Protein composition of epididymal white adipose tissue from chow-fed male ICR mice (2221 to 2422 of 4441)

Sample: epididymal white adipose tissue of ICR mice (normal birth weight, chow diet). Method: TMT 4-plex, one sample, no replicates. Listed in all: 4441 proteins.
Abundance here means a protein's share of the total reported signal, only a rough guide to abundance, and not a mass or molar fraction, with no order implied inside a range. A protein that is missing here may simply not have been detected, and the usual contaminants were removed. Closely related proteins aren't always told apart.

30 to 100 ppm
• Abcb6 ATP-binding cassette sub-family B member 6
• Abcf1 ATP-binding cassette sub-family F member 1
• Abcf2 ATP-binding cassette sub-family F member 2
• Abcf3 ATP-binding cassette sub-family F member 3
• Abracl Costars family protein ABRACL
• Acap2 Arf-GAP with coiled-coil, ANK repeat and PH domain-containing protein 2
• Adam9 Disintegrin and metalloproteinase domain-containing protein 9
• Adh7 All-trans-retinol dehydrogenase [NAD(+)] ADH7
• Adpgk ADP-dependent glucokinase
• Adss1 Adenylosuccinate synthetase isozyme 1
• Agk Acylglycerol kinase, mitochondrial
• Aip AH receptor-interacting protein
• Akt1s1 Proline-rich AKT1 substrate 1
• Aldh16a1 Aldehyde dehydrogenase family 16 member A1
• Amacr Alpha-methylacyl-CoA racemase
• Amy1 Alpha-amylase 1
• Anxa8 Annexin A8
• Ap1m2 AP-1 complex subunit mu-2
• Ap3b1 AP-3 complex subunit beta-1
• Apoc1 Apolipoprotein C-I
• Araf Serine/threonine-protein kinase A-Raf
• Arfgef2 Brefeldin A-inhibited guanine nucleotide-exchange protein 2
• Arhgef7 Rho guanine nucleotide exchange factor 7
• Arsb Arylsulfatase B
• As3mt Arsenite methyltransferase
• Atp1a4 Sodium/potassium-transporting ATPase subunit alpha-4
• Atp5me ATP synthase F(0) complex subunit e, mitochondrial
• Atp6v1f V-type proton ATPase subunit F
• Atp6v1g1 V-type proton ATPase subunit G 1
• Bclaf1 Bcl-2-associated transcription factor 1
• Bgn Biglycan
• Bnip3 BCL2/adenovirus E1B 19 kDa protein-interacting protein 3
• Chkb Choline/ethanolamine kinase
• Chpt1 Cholinephosphotransferase 1
• Clasp2 CLIP-associating protein 2
• Clic5 Chloride intracellular channel protein 5
• Commd10 COMM domain-containing protein 10
• Comtd1 Catechol O-methyltransferase domain-containing protein 1
• Cpne2 Copine-2
• Crb1 Protein crumbs homolog 1
• Crocc Rootletin
• Cyct Cytochrome c, testis-specific
• Cyp2d11 Cytochrome P450 2D11
• Dcakd Dephospho-CoA kinase domain-containing protein
• Dctn3 Dynactin subunit 3
• Dctn4 Dynactin subunit 4
• Ddi2 Protein DDI1 homolog 2
• Dnah3 Dynein axonemal heavy chain 3
• Dnajb1 DnaJ homolog subfamily B member 1
• Dnajb4 DnaJ homolog subfamily B member 4
• Dnajc11 DnaJ homolog subfamily C member 11
• Dock7 Dedicator of cytokinesis protein 7
• Dpp7 Dipeptidyl peptidase 2
• Drg1 Developmentally-regulated GTP-binding protein 1
• Drg2 Developmentally-regulated GTP-binding protein 2
• Dtymk Thymidylate kinase
• Eif2ak4 eIF-2-alpha kinase GCN2
• Eif3c Eukaryotic translation initiation factor 3 subunit C
• Epn2 Epsin-2
• Ergic3 Endoplasmic reticulum-Golgi intermediate compartment protein 3
• Exoc7 Exocyst complex component 7
• Exoc8 Exocyst complex component 8
• Fabp9 Fatty acid-binding protein 9
• Fads1 Acyl-CoA (8-3)-desaturase
• Fam98b Protein FAM98B
• Fbl rRNA 2'-O-methyltransferase fibrillarin
• Fmod Fibromodulin
• Fyco1 FYVE and coiled-coil domain-containing protein 1
• Gabarapl1 Gamma-aminobutyric acid receptor-associated protein-like 1
• Galnt1 Polypeptide N-acetylgalactosaminyltransferase 1
• Gar1 H/ACA ribonucleoprotein complex subunit 1
• Get4 Golgi to ER traffic protein 4 homolog
• Glb1 Beta-galactosidase
• Glipr1l1 GLIPR1-like protein 1
• Glrx Glutaredoxin-1
• Golga2 Golgin subfamily A member 2
• Gripap1 GRIP1-associated protein 1
• Grn Progranulin
• Gsk3b Glycogen synthase kinase-3 beta
• Gsta1/Gsta2 Glutathione S-transferase A1
• Gyg1 Glycogenin-1
• Hcls1 Hematopoietic lineage cell-specific protein
• Hint1 Adenosine 5'-monophosphoramidase HINT1
• Hint2 Adenosine 5'-monophosphoramidase HINT2
• Hmox1 Heme oxygenase 1
• Hsdl1 Inactive hydroxysteroid dehydrogenase-like protein 1
• Hspa13 Heat shock 70 kDa protein 13
• Htt Huntingtin
• Huwe1 E3 ubiquitin-protein ligase HUWE1
• Igfbp7 Insulin-like growth factor-binding protein 7
• Inpp5k Inositol polyphosphate 5-phosphatase K
• Irgm1 Immunity-related GTPase family M protein 1
• Irgq Immunity-related GTPase family Q protein
• Ist1 IST1 homolog
• Jph1 Junctophilin-1
• Kdm1a Lysine-specific histone demethylase 1A
• Lactb Serine beta-lactamase-like protein LACTB, mitochondrial
• Lsm4 U6 snRNA-associated Sm-like protein LSm4
• Magt1 Dolichyl-diphosphooligosaccharide--protein glycosyltransferase subunit MAGT1
• Man2c1 Alpha-mannosidase 2C1
• Map1lc3a Microtubule-associated protein 1 light chain 3 alpha
• Map2k4 Dual specificity mitogen-activated protein kinase kinase 4
• Mapk9/Mapk10 Mitogen-activated protein kinase 9
• Mgst3 Glutathione S-transferase 3, mitochondrial
• Mlkl Mixed lineage kinase domain-like protein
• Mprip Myosin phosphatase Rho-interacting protein
• Mrc2 C-type mannose receptor 2
• Mt1 Metallothionein-1
• Mta2 Metastasis-associated protein MTA2
• Mtarc1 Mitochondrial amidoxime-reducing component 1
• Myo1f Unconventional myosin-If
• Ndufa11 NADH dehydrogenase [ubiquinone] 1 alpha subcomplex subunit 11
• Nherf2 Na(+)/H(+) exchange regulatory cofactor NHE-RF2
• Nt5c3a Cytosolic 5'-nucleotidase 3A
• Nudt3 Diphosphoinositol polyphosphate phosphohydrolase 1
• Optn Optineurin
• Osbpl11 Oxysterol-binding protein-related protein 11
• P4ha1 Prolyl 4-hydroxylase subunit alpha-1
• Pcyt1a Choline-phosphate cytidylyltransferase A
• Pde2a cGMP-dependent 3',5'-cyclic phosphodiesterase
• Pdk2 [Pyruvate dehydrogenase (acetyl-transferring)] kinase isozyme 2, mitochondrial
• Pdlim3 PDZ and LIM domain protein 3
• Pef1 Peflin
• Pex11g Peroxisomal membrane protein 11C
• Pigs GPI-anchor transamidase component PIGS
• Pip4p1 Type 1 phosphatidylinositol 4,5-bisphosphate 4-phosphatase
• Pla2g15 Lysosomal phospholipase A and acyltransferase
• Plcb1 1-phosphatidylinositol 4,5-bisphosphate phosphodiesterase beta-1
• Plscr3 Phospholipid scramblase 3
• Polr2e DNA-directed RNA polymerases I, II, and III subunit RPABC1
• Ppfibp1 Liprin-beta-1
• Ppie Peptidyl-prolyl cis-trans isomerase E
• Ppif Peptidyl-prolyl cis-trans isomerase F, mitochondrial
• Ppih Peptidyl-prolyl cis-trans isomerase H
• Ppm1b Protein phosphatase 1B
• Ppp1r12b Protein phosphatase 1 regulatory subunit 12B
• Ppp6r1 Serine/threonine-protein phosphatase 6 regulatory subunit 1
• Ppp6r3 Serine/threonine-protein phosphatase 6 regulatory subunit 3
• Prkaa1 5'-AMP-activated protein kinase catalytic subunit alpha-1
• Prmt5 Protein arginine N-methyltransferase 5
• Prpf6 Pre-mRNA-processing factor 6
• Prph Peripherin
• Psip1 PC4 and SFRS1-interacting protein
• Pspc1 Paraspeckle component 1
• Pvalb Parvalbumin alpha
• Qki KH domain-containing RNA-binding protein QKI
• Rab13 Ras-related protein Rab-13
• Rab5a Ras-related protein Rab-5A
• Rabep1 Rab GTPase-binding effector protein 1
• Ranbp3 Ran-binding protein 3
• Rbbp4 Histone-binding protein RBBP4
• Rbm14 RNA-binding protein 14
• Rbm39 RNA-binding protein 39
• Rbp7 Retinoid-binding protein 7
• Rhob Rho-related GTP-binding protein RhoB
• Rnasel 2-5A-dependent ribonuclease
• Rnaset2b/Rnaset2a Ribonuclease T2-B
• Rnf121 E3 ubiquitin ligase Rnf121
• Rpl19 Large ribosomal subunit protein eL19
• Rpl38 Large ribosomal subunit protein eL38
• Rraga/Rragb Ras-related GTP-binding protein A
• Rtn3 Reticulon-3
• S100b Protein S100-B
• Scfd2 Sec1 family domain-containing protein 2
• Sec11c Signal peptidase complex catalytic subunit SEC11C
• Sec24a Protein transport protein Sec24A
• Seh1l Nucleoporin SEH1
• Serpinb8 Serpin B8
• Serpinc1 Antithrombin-III
• Shank3 SH3 and multiple ankyrin repeat domains protein 3
• Shmt1 Serine hydroxymethyltransferase, cytosolic
• Slc25a13 Electrogenic aspartate/glutamate antiporter SLC25A13, mitochondrial
• Slc2a4 Solute carrier family 2, facilitated glucose transporter member 4
• Smarca5 SWI/SNF-related matrix-associated actin-dependent regulator of chromatin subfamily A member 5
• Snap29 Synaptosomal-associated protein 29
• Sorbs3 Vinexin
• Spaca1 Sperm acrosome membrane-associated protein 1
• Spg21 Maspardin
• Sra1 Steroid receptor RNA activator 1
• Srsf5 Serine/arginine-rich splicing factor 5
• Stam2 Signal transducing adapter molecule 2
• Stx8 Syntaxin-8
• Tiprl TIP41-like protein
• Tmx1 Thioredoxin-related transmembrane protein 1
• Tmx2 Thioredoxin-related transmembrane protein 2
• Tnpo3 Transportin-3
• Tom1l2 TOM1-like protein 2
• Tomm22 Mitochondrial import receptor subunit TOM22 homolog
• Tomm34 Mitochondrial import receptor subunit TOM34
• Tor1b Torsin-1B
• Tpsb2 Tryptase beta-2
• Trappc5 Trafficking protein particle complex subunit 5
• Trmt112 Multifunctional methyltransferase subunit TRM112-like protein
• Tuba3a/Tuba8 Tubulin alpha-3 chain
• Txlna Alpha-taxilin
• Ube2k Ubiquitin-conjugating enzyme E2 K
• Ufc1 Ubiquitin-fold modifier-conjugating enzyme 1
• Vamp3 Vesicle-associated membrane protein 3
• Vps33a Vacuolar protein sorting-associated protein 33A
• Vta1 Vacuolar protein sorting-associated protein VTA1 homolog
• Vti1b Vesicle transport through interaction with t-SNAREs homolog 1B
• Zbtb8os Protein archease